Title: HINT3, Adenosine 5'-monophosphoramidase HINT3, Homo sapiens (entries 1 to 228 of 457)

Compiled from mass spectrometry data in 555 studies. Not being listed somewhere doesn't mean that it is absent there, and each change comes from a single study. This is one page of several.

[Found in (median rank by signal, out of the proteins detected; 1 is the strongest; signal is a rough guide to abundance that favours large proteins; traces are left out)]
  iPSC-derived dopaminergic neurons: #440 of 8800 (1 study)
  T-REx-293 cells: #590 of 8900 (1 study)
  myocardium: #520 of 6000 (1 study)
  OE33 cells: #600 of 3700 (1 study)
  telencephalic organoids: #830 of 5900 (1 study)
  neurons: #900 of 5800 (1 study)
  microglia: #1000 of 7200 (1 study)
  iPSC-derived midbrain progenitor cells: #1000 of 6700 (1 study)
  double-positive cells: #960 of 5800 (1 study)
  pancreatic β-like cell spheroids: #620 of 2400 (1 study)
  substantia nigra: #940 of 4800 (3 studies, 570 to 1900)
  temporal cortex: #960 of 4800 (2 studies, 740 to 1200)
  skin organoid epidermis: #1200 of 7100 (1 study)
  motor cortex: #800 of 3000 (1 study)
  iPSC-derived midbrain dopaminergic neurons: #1200 of 6800 (2 studies, 770 to 1700)
  QH cells: #880 of 3500 (1 study)
  white matter: #880 of 3100 (4 studies, 530 to 2500)
  prostate tumor orthograft (Homo sapiens with Mus musculus): #860 of 3000 (1 study)
  sperm: #940 of 3300 (8 studies, middle half 870 to 1100)
  parietal cortex: #1000 of 3700 (1 study)
  occipital cortex: #1100 of 3800 (1 study)
  neutrophils: #990 of 3200 (3 studies, 820 to 2200)
  temporal lobe: #1100 of 3800 (1 study)
  prostate cancer organoids: #1600 of 7100 (1 study)
  brain: #1300 of 4700 (5 studies, 610 to 4100)
  frontal cortex: #1200 of 3900 (4 studies, 970 to 1700)
  occipital artery: #1200 of 4200 (1 study)
  retinal pigment epithelium: #1700 of 7100 (1 study)
  premotor cortex: #1200 of 3700 (1 study)
  amygdala: #850 of 1700 (1 study)
  iPSC-derived neurons: #1700 of 6800 (4 studies, 1400 to 2400)
  muscle-tendon tissue: #1200 of 3000 (1 study)
  soleus muscle: #1500 of 4700 (2 studies, 1100 to 1800)
  high-grade glioma: #1500 of 4600 (1 study)
  cerebral cortex: #1600 of 5500 (5 studies, 1100 to 2100)
  type 2 skeletal muscle fibers: #980 of 1900 (1 study)
  subcutaneous adipose tissue: #1600 of 4800 (2 studies, 1400 to 1700)
  cultured adipocytes: #1800 of 6000 (1 study)
  temporal artery: #1500 of 4200 (1 study)
  skeletal muscle fibers: #1100 of 2200 (5 studies, 720 to 1300)
  HMy2.C1R cells: #2100 of 7700 (1 study)
  skeletal muscle: #1200 of 2700 (11 studies, middle half 1100 to 1500)
  exocrine pancreas: #1800 of 5800 (2 studies, 1300 to 2300)
  cardiac organoids: #1700 of 5100 (2 studies, 1000 to 2400)
  SW1463 cells: #2300 of 8600 (1 study)
  semen: #1000 of 1800 (1 study)
  prostate cancer cells: #2400 of 9600 (1 study)
  middle temporal gyrus: #1400 of 3200 (1 study)
  entorhinal cortex: #1700 of 4800 (1 study)
  jejunal enterocytes: #1900 of 6200 (1 study)
  medulla oblongata: #1300 of 2900 (1 study)
  iris: #1300 of 2800 (1 study)
  HEK293A cells: #1700 of 4400 (1 study)
  cerebral organoids: #2000 of 6500 (6 studies, 930 to 4400)
  CA1 region of hippocampus: #1800 of 5300 (1 study)
  sensorimotor cortex: #1400 of 3200 (1 study)
  skin fibroblasts: #2200 of 7300 (2 studies, 1400 to 3000)
  type 1 skeletal muscle fibers: #1100 of 1900 (1 study)
  cerebellum: #1600 of 3800 (3 studies, 860 to 1700)
  prefrontal cortex: #1800 of 5000 (2 studies, 990 to 2700)
  perirhinal cortex: #1800 of 4900 (1 study)
  brainstem: #1700 of 4000 (1 study)
  hippocampus: #1700 of 4200 (3 studies, 980 to 2000)
  medulloblastoma tumor: #2400 of 8300 (1 study)
  MDA-MB-415 cells: #1700 of 4000 (1 study)
  left ventricle myocardium: #1400 of 2700 (2 studies, 1200 to 1700)
  meninges: #1300 of 2400 (1 study)
  right atrium: #2000 of 5200 (2 studies, 1900 to 2000)
  cortical organoids: #2000 of 5500 (2 studies, 1300 to 2700)
  kidney: #1900 of 4800 (2 studies, 1700 to 2000)
  THP-1 macrophages: #2000 of 5500 (3 studies, 2000 to 2700)
  NB4 cells: #1700 of 3800 (1 study)
  monocyte-derived macrophages: #2100 of 5700 (6 studies, 1900 to 4200)
  jejunal mucosa: #2200 of 6400 (1 study)
  CHLA-266 cells: #1500 of 2700 (1 study)
  adrenal gland: #2100 of 5600 (2 studies, 1800 to 2300)
  hippocampal graft (Homo sapiens with Mus musculus): #2400 of 7600 (1 study)
  colorectal adenoma: #2300 of 6300 (2 studies, 2200 to 2400)
  pluripotent stem cell-derived neurons: #1800 of 4100 (1 study)
  medulloblastoma: #2500 of 7700 (2 studies, 2400 to 2700)
  patient-derived glioblastoma cells: #1900 of 4100 (1 study)
  JHOC-5 cells: #2400 of 6900 (2 studies)
  induced neurons: #2200 of 5400 (4 studies, 790 to 2300)
  ABC-1 cells: #1700 of 3300 (1 study)
  bile duct: #2000 of 4600 (1 study)
  organotypic epidermis: #2400 of 6700 (1 study)
  dorsolateral prefrontal cortex: #1600 of 2800 (1 study)
  pancreatic islets: #2200 of 5200 (2 studies, 2100 to 2200)
  olfactory bulb: #1600 of 2700 (1 study)
  22Rv1 cells: #2200 of 5200 (5 studies, 1200 to 3100)
  breast tumor: #2200 of 4900 (1 study)
  left atrium: #2300 of 5300 (1 study)
  thoracic aorta: #2600 of 6800 (1 study)
  mammary xenograft tumor (Homo sapiens with Mus musculus): #2900 of 8100 (1 study)
  left ventricle: #2300 of 5000 (5 studies, 1800 to 3500)
  iPSC-derived macrophages: #2300 of 5300 (3 studies, 1600 to 4300)
  interventricular septum: #2400 of 5400 (1 study)
  right ventricle myocardium: #1600 of 2600 (1 study)
  colorectal tumor: #2900 of 8000 (2 studies, 1700 to 4100)
  RERF-LC-KJ cells: #1900 of 3300 (1 study)
  H226 cells: #1800 of 3100 (1 study)
  LS180 cells: #3400 of 11000 (1 study)
  iPSC-derived retinal pigment epithelium: #2900 of 7600 (1 study)
  articular chondrocytes: #2800 of 7200 (1 study)
  lung: #2800 of 7300 (4 studies, 2200 to 4300)
  LGG275 astrocytoma cells: #2400 of 5300 (1 study)
  iPSC-derived astrocytes: #2800 of 6800 (3 studies, 2500 to 3900)
  pancreas: #2600 of 6200 (1 study)
  LNCaP cells: #2700 of 6300 (5 studies, 2200 to 3600)
  nasal mucosa: #2100 of 4000 (1 study)
  leukemic stem/progenitor cells: #3000 of 7800 (1 study)
  blood neutrophils: #2200 of 4000 (7 studies, 1200 to 2600)
  mature monocyte-derived dendritic cells (Homo sapiens with human herpesvirus 1): #2100 of 3800 (1 study)
  HFFF-TERT fibroblasts (Homo sapiens with human cytomegalovirus): #2600 of 5800 (1 study)
  colon: #2400 of 4800 (3 studies, 2300 to 3300)
  honeycomb cyst airway: #2100 of 3500 (1 study)
  Flp-In 293 cells: #3000 of 7700 (1 study)
  endometrium: #2200 of 4000 (1 study)
  jejunal enteroids: #2900 of 6700 (1 study)
  lung tumor: #2700 of 5700 (4 studies, 910 to 4000)
  nasal epithelium ALI culture: #2300 of 4300 (1 study)
  kidney organoids: #2300 of 4200 (1 study)
  lung adenocarcinoma cells: #3000 of 7100 (2 studies, 2400 to 3600)
  heart left ventricle: #3000 of 6800 (2 studies, 2900 to 3000)
  nasal epithelium ALI culture (Homo sapiens with Severe acute respiratory syndrome coronavirus 2): #2400 of 4300 (1 study)
  D283 Med cells: #3500 of 9600 (1 study)
  BT-20 cells: #2300 of 4000 (1 study)
  NCI-H660 cells: #3500 of 9500 (1 study)
  SK-N-BE(2) cells: #3200 of 7600 (1 study)
  circulating osteoprogenitor cells: #2000 of 2900 (1 study)
  stem cell-derived cardiomyocyte aggregates: #2300 of 4000 (1 study)
  melanoma cells: #2900 of 6100 (2 studies, 2700 to 3100)
  MCF7-TR cells: #2100 of 3100 (1 study)
  craniopharyngioma: #2200 of 3600 (1 study)
  thyroid gland: #2400 of 4100 (2 studies, 2000 to 2800)
  IMR-90 cells: #3200 of 7500 (1 study)
  COR-L24 cells: #3400 of 8500 (1 study)
  heart: #2500 of 4300 (2 studies, 2100 to 2800)
  peripheral blood leukocytes: #2400 of 4100 (1 study)
  liver: #2700 of 5000 (12 studies, middle half 2400 to 3100)
  Caco-2 cells (Homo sapiens with Severe acute respiratory syndrome coronavirus 2): #2600 of 4500 (1 study)
  dermal fibroblasts: #3200 of 7100 (2 studies, 2800 to 3600)
  right atrial appendage: #2400 of 3900 (1 study)
  THP-1 cells: #3000 of 6000 (5 studies, 1400 to 4300)
  SK-MEL-28 cells: #4000 of 11000 (1 study)
  choroid plexus organoids: #3100 of 6300 (1 study)
  dentate gyrus: #2700 of 4900 (1 study)
  KURAMOCHI cells: #2800 of 5100 (1 study)
  WaGa cells (Homo sapiens with Merkel cell polyomavirus): #2500 of 4200 (1 study)
  iPSC-derived neural cells: #3500 of 8300 (1 study)
  renal proximal tubular epithelial cells (Homo sapiens with BK polyomavirus): #3100 of 6400 (1 study)
  Huh7 cells: #3400 of 7800 (6 studies, 2400 to 5300)
  peripheral blood mononuclear cells: #3100 of 6500 (2 studies, 2300 to 3900)
  MFM223 and MDA-MB-231 cells: #3300 of 6900 (1 study)
  bronchial epithelial cells (Homo sapiens with Severe acute respiratory syndrome coronavirus 2): #2900 of 5400 (1 study)
  urinary bladder: #2600 of 4600 (1 study)
  SU.86.86 cells: #3500 of 7900 (1 study)
  CD4+ T cells: #3400 of 7700 (1 study)
  BeWo b30 cells: #2500 of 4000 (1 study)
  HEK293 Flp-In cells: #3600 of 8400 (1 study)
  anterior lens capsule: #2900 of 5500 (1 study)
  bronchial epithelial cells (Homo sapiens with Severe acute respiratory syndrome-related coronavirus): #2900 of 5400 (1 study)
  MV4-11 cells: #3400 of 7400 (3 studies, 3200 to 3800)
  colon mucosa: #2700 of 4600 (2 studies, 2500 to 2800)
  mobilized peripheral blood CD34+ cells: #3600 of 8300 (1 study)
  femoral artery: #2400 of 3600 (1 study)
  granulosa cells: #3000 of 5700 (1 study)
  renal proximal tubular epithelial cells: #3200 of 6400 (1 study)
  DLD-1 cells: #3500 of 7800 (4 studies, 3000 to 4300)
  NB1 cells: #3600 of 8300 (2 studies, 3400 to 3900)
  stem cell-derived islets: #2700 of 4700 (1 study)
  HEK293T cells: #3100 of 6200 (25 studies, middle half 2600 to 3900)
  bronchoalveolar lavage fluid: #2700 of 4600 (1 study)
  blood: #2300 of 3400 (1 study)
  hepatocytes: #2900 of 5100 (3 studies, 2600 to 2900)
  QBI-293 cells: #3400 of 7000 (1 study)
  Caco-2 cells: #2800 of 4900 (2 studies)
  GSC456 glioblastoma stem cells: #3400 of 7000 (1 study)
  SK-N-BE(2)-C cells: #2800 of 4700 (1 study)
  skin: #3000 of 5200 (3 studies, 580 to 3200)
  HepG2 cells: #3500 of 7200 (14 studies, middle half 3100 to 3700)
  breast: #3500 of 7300 (1 study)
  bone marrow plasma cells: #2900 of 4900 (2 studies, 2500 to 3200)
  AML cells: #3300 of 6300 (2 studies, 3000 to 3500)
  colorectal cancer organoids: #3300 of 6400 (1 study)
  A549 cells (Homo sapiens with Influenza A virus): #3500 of 7100 (2 studies, 3000 to 3900)
  patient-derived tumoroids: #3400 of 6600 (1 study)
  MDA-MB-468 cells: #4300 of 11000 (1 study)
  monocyte-derived mature dendritic cells (Homo sapiens with Human alphaherpesvirus 2): #2600 of 3900 (1 study)
  monocyte-derived mature dendritic cells: #2600 of 3900 (1 study)
  mature monocyte-derived dendritic cells (Homo sapiens with human herpesvirus 2): #2600 of 3800 (1 study)
  CaOV3 cells: #3000 of 5000 (1 study)
  synovial fibroblasts: #3200 of 6000 (1 study)
  primary hepatocytes: #3100 of 5400 (2 studies, 2900 to 3200)
  liver metastasis: #3500 of 7000 (1 study)
  OECM-1 cells: #3400 of 6700 (1 study)
  iPSC-derived microglia: #3500 of 6700 (2 studies, 3000 to 3900)
  A549-hACE2 cells (Homo sapiens with Severe acute respiratory syndrome coronavirus 2): #3500 of 6700 (1 study)
  bronchial epithelial cells: #3100 of 5500 (1 study)
  monocyte-derived mature dendritic cells (Homo sapiens with Human alphaherpesvirus 1): #2600 of 3900 (1 study)
  A549-hACE2 cells: #3500 of 6700 (1 study)
  Ramos cells: #3500 of 6700 (2 studies, 2700 to 4300)
  monocytes: #2600 of 3900 (1 study)
  mature monocyte-derived dendritic cells: #2600 of 3800 (1 study)
  HEK293 cells: #3600 of 7100 (30 studies, middle half 3200 to 3800)
  peripheral blood leukemia cells: #3200 of 5700 (2 studies, 3000 to 3400)
  colon goblet cells: #3500 of 6800 (1 study)
  rectal cancer: #2700 of 4000 (1 study)
  OV231 cells: #3600 of 7200 (1 study)
  gingival fibroblasts (Homo sapiens with Human alphaherpesvirus 1): #3100 of 5200 (1 study)
  HEK293T cells (Homo sapiens with Severe acute respiratory syndrome coronavirus 2): #3100 of 5200 (1 study)
  SUM159PT cells: #3600 of 6800 (2 studies, 3300 to 3900)
  valve interstitial cells: #3800 of 7600 (1 study)
  MIA PaCa-2 cells: #3600 of 6900 (2 studies, 3400 to 3800)
  MOLM-13 cells: #3800 of 7600 (2 studies, 3700 to 3900)
  pancreatic tumor: #4000 of 8200 (2 studies, 3600 to 4300)
  iPSC-derived cortical neurons: #3200 of 5500 (2 studies, 3000 to 3400)
  neural progenitor cells: #3700 of 7300 (3 studies, 1400 to 4700)
  bone marrow mesenchymal stromal cells: #3300 of 5800 (1 study)
  PNT1A cells: #3200 of 5300 (1 study)
  A431 cells: #3900 of 7900 (3 studies, 2500 to 4800)
  brain organoids (Homo sapiens with Oropouche virus): #3200 of 5200 (1 study)
  keratinocytes: #3000 of 4600 (2 studies, 2900 to 3200)
  RKO cells: #3700 of 7000 (3 studies, 3600 to 4100)
  SK-OV-3 cells: #3000 of 4400 (2 studies, 2500 to 3400)
  U937 cells: #3800 of 7300 (1 study)
  KYSE-270 cells: #4100 of 8300 (1 study)
  PC-3 cells: #3800 of 7200 (6 studies, 3300 to 4400)